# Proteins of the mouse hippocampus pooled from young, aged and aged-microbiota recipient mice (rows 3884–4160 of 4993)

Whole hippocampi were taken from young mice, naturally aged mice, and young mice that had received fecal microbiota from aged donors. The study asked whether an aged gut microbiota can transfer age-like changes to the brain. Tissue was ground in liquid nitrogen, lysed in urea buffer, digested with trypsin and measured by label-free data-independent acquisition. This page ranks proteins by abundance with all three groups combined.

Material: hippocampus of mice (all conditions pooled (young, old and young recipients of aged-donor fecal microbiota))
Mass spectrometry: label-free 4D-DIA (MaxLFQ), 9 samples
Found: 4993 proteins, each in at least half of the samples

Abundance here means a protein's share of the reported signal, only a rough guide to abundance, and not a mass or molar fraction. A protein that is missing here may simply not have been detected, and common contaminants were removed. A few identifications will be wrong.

Inpp5f; 12 ppm
Rbm15; 12 ppm
Mars2; 12 ppm
Nek9; 12 ppm
Vps4b; 12 ppm
Clec16a; 12 ppm
Prrt3; 12 ppm
Maip1; 12 ppm
Kctd10; 12 ppm
Cdk18; 12 ppm
Ppp1r8; 12 ppm
Prkab2; 12 ppm
Guf1; 12 ppm
Pip4p2; 12 ppm
Pi4kb; 12 ppm
Hdhd5; 12 ppm
Strip2; 12 ppm
Tyro3; 12 ppm
Jmy; 12 ppm
Phospho2; 12 ppm
Frmd4a; 11 ppm
Polr2j; 11 ppm
Hlcs; 11 ppm
Trpc4; 11 ppm
Plg; 11 ppm
Hnrnpf; 11 ppm
Frs2; 11 ppm
Scg3; 11 ppm
Smarcd1; 11 ppm
Usp54; 11 ppm
Cnot9; 11 ppm
Gosr2; 11 ppm, seen in 8 of 9
Ophn1; 11 ppm
Adhfe1; 11 ppm
Aatk; 11 ppm
Serpina1e; 11 ppm
Cyb5a; 11 ppm
Klhl26; 11 ppm
Depdc5; 11 ppm
Rbm10; 11 ppm
Pigk; 11 ppm
Slc25a19; 11 ppm
Fen1; 11 ppm
Wdr24; 11 ppm
Acbd5; 11 ppm
Alpl; 11 ppm
Coq4; 11 ppm
Gprasp1; 11 ppm
Cnnm3; 11 ppm
Larp7; 11 ppm
Odr4; 11 ppm
Islr2; 11 ppm
Slc4a3; 11 ppm
Sdf4; 11 ppm
Psmb8; 11 ppm
Tmcc2; 11 ppm
Dennd5b; 11 ppm
Golga7; 11 ppm
Txnl4a; 11 ppm
Ssrp1; 11 ppm
Ppwd1; 11 ppm
Bloc1s1; 11 ppm
Rims2; 11 ppm
Rbck1; 11 ppm
Nek7; 11 ppm
Dop1b; 11 ppm
Mrpl39; 11 ppm
Zmpste24; 11 ppm
Gc; 11 ppm
Lmcd1; 11 ppm
Tbc1d8b; 11 ppm
Tppp; 11 ppm
Rufy2; 11 ppm
Tcf20; 11 ppm
Tnip1; 11 ppm, seen in 6 of 9
Irf2bpl; 11 ppm
Thumpd3; 11 ppm
Anapc2; 11 ppm
Rbsn; 11 ppm
Ptprt; 11 ppm, seen in 8 of 9
Tspan14; 11 ppm
Sdc4; 11 ppm
Smchd1; 11 ppm
Psmb3; 11 ppm
Lama2; 11 ppm
Lamb1; 11 ppm
Asph; 11 ppm
Mtmr12; 11 ppm
Rpa1; 11 ppm
Ddx21; 11 ppm
Clic6; 11 ppm
Engase; 11 ppm, seen in 6 of 9
Mto1; 11 ppm
Gusb; 11 ppm
Mrtfa; 11 ppm
Gosr1; 11 ppm
F11r; 11 ppm
Cdk11b; 11 ppm
Dglucy; 11 ppm
Gan; 11 ppm
Iqgap1; 11 ppm
Cstf2t; 11 ppm
Mertk; 11 ppm
Neurod2; 11 ppm
Wbp11; 11 ppm
Nup54; 11 ppm
Angel2; 11 ppm
Ddrgk1; 11 ppm
Col18a1; 11 ppm
Ybx3; 11 ppm
Rbm4/Rbm4b; 11 ppm
Ccdc50; 11 ppm
Mrps7; 11 ppm
Tatdn1; 11 ppm
Acvr1b; 11 ppm
Arhgef25; 11 ppm
Osbpl10; 11 ppm
Coq6; 11 ppm
Wdr45b; 11 ppm
Lhfpl4; 11 ppm
Ptpn1; 11 ppm
Phka1; 11 ppm
Cyp4x1; 11 ppm
Cwc15; 11 ppm
Stat3; 11 ppm
Frs3; 11 ppm
Pald1; 11 ppm
Tenm3; 11 ppm
Stk25; 11 ppm
Larp4; 11 ppm
Arih2; 11 ppm
Rab22a; 11 ppm
Pnpla6; 11 ppm
Smndc1; 10 ppm
Hbs1l; 10 ppm
Ubac2; 10 ppm
Ankle2; 10 ppm
Hecw1; 10 ppm
Fahd1; 10 ppm
Zdhhc5; 10 ppm
Ndc1; 10 ppm
Entpd3; 10 ppm
Nacc1; 10 ppm
Tmem201; 10 ppm
Sowaha; 10 ppm
Ythdc2; 10 ppm
Qrsl1; 10 ppm
Dok6; 10 ppm, seen in 8 of 9
Sh2b1; 10 ppm
Ap4m1; 10 ppm
Ctc1; 10 ppm
Plxnd1; 10 ppm
Slc1a1; 10 ppm
Abcb10; 10 ppm
Slco3a1; 10 ppm
Il1rapl1; 10 ppm
Bcl11b; 10 ppm
Ahi1; 10 ppm
Sipa1l2; 10 ppm
Nasp; 10 ppm
Acad10; 10 ppm
Rnf220; 10 ppm
Arhgef18; 10 ppm
Smpd4; 10 ppm
Rpa3; 10 ppm
Cep41; 10 ppm
Klhl3; 10 ppm
Ttc9c; 10 ppm, seen in 6 of 9
Tbl1x; 10 ppm
Abcg4; 10 ppm
Ccdc85b; 10 ppm
Gabra3; 10 ppm
Ark2n; 10 ppm
Rundc3b; 10 ppm
Rsrc2; 10 ppm
Mboat2; 10 ppm
Pla2g6; 10 ppm
Pdcl; 10 ppm, seen in 8 of 9
Maged1; 10 ppm
Gtpbp1; 10 ppm
Aif1; 10 ppm
Astn2; 10 ppm
Rtkn; 10 ppm
Lima1; 10 ppm
Stag2; 10 ppm
Lrrc49; 10 ppm
Nubpl; 10 ppm
Klhl11; 10 ppm
Cers1; 10 ppm
Wdr5; 10 ppm
Pdlim5; 10 ppm
Prrc2b; 10 ppm
Usp19; 10 ppm
Qrich1; 10 ppm
Gnpat; 10 ppm
Nap1l5; 10 ppm
Zhx3; 9.9 ppm
Rasgrp1; 9.9 ppm
Igf2r; 9.9 ppm
Trabd; 9.9 ppm
Arfgap1; 9.9 ppm
Rab3a; 9.9 ppm
Erbb4; 9.9 ppm
Dpf1; 9.9 ppm
Mtmr3; 9.9 ppm
Lrrc20; 9.9 ppm
Ferry3; 9.8 ppm
Ano8; 9.8 ppm
Frmpd4; 9.8 ppm
Hook1; 9.8 ppm
Usp10; 9.8 ppm
Atpaf2; 9.8 ppm
Itch; 9.8 ppm
Rnf181; 9.8 ppm
Sez6; 9.8 ppm
Amot; 9.8 ppm
Lss; 9.8 ppm
Zpr1; 9.7 ppm
Mdga2; 9.7 ppm
Dut; 9.7 ppm
Letmd1; 9.7 ppm
Use1; 9.7 ppm
Pgk2; 9.7 ppm
Spata2; 9.6 ppm
Stat5b; 9.6 ppm
Fhip1b; 9.6 ppm
Nup160; 9.6 ppm
Plxnc1; 9.6 ppm
Mib1; 9.6 ppm
Aars2; 9.6 ppm
Tfip11; 9.5 ppm
Serinc5; 9.5 ppm
Flrt2; 9.5 ppm
Negr1; 9.5 ppm
Pbxip1; 9.5 ppm
Dusp15; 9.5 ppm
Snw1; 9.5 ppm
Pgap1; 9.5 ppm
Akt1; 9.5 ppm
Rrp12; 9.5 ppm
Map2k2; 9.5 ppm
Wtap; 9.5 ppm
Rasa2; 9.5 ppm, seen in 8 of 9
Ttc4; 9.5 ppm
Chrm3; 9.5 ppm
Ranbp6; 9.4 ppm
Xiap; 9.4 ppm
Nat8l; 9.4 ppm
Papss2; 9.4 ppm
Reep3; 9.4 ppm
Cog6; 9.4 ppm
Rit2; 9.4 ppm, seen in 7 of 9
Grik5; 9.4 ppm
Rusc1; 9.4 ppm
Thsd7b; 9.4 ppm
Psme3; 9.4 ppm
Xrn1; 9.3 ppm
Hexa; 9.3 ppm
Nup107; 9.3 ppm
Prpf3; 9.3 ppm
Lrrc8c; 9.3 ppm
Cntn3; 9.3 ppm
Larp4b; 9.3 ppm
Grik3; 9.3 ppm
Abhd17b; 9.3 ppm
Rock1; 9.3 ppm
Cpsf2; 9.3 ppm
Sts; 9.3 ppm
Seh1l; 9.2 ppm
Pdlim4; 9.2 ppm
Thyn1; 9.2 ppm
Klhl9; 9.2 ppm
Kiaa0319l; 9.2 ppm
Thoc2; 9.2 ppm
Lrrn1; 9.2 ppm
Mrpl46; 9.2 ppm
Rwdd4; 9.2 ppm